## Dual specificity mitogen-activated protein kinase kinase 7 isoform 1 (MAP2K7), Sus scrofa

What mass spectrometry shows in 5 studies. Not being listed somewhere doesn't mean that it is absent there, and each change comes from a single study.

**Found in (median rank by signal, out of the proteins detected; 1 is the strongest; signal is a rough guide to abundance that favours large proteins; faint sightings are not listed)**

- duodenum — rank 1200 of 3500 (1 study)
- proximal colon — rank 1500 of 3500 (1 study)
- granulosa cells — rank 2300 of 4300 (1 study)
- caudate nucleus — rank 3300 of 5100 (1 study)
- pancreas — rank 4500 of 6900 (1 study)
- pancreatic ductal organoids — rank 5000 of 8300 (1 study)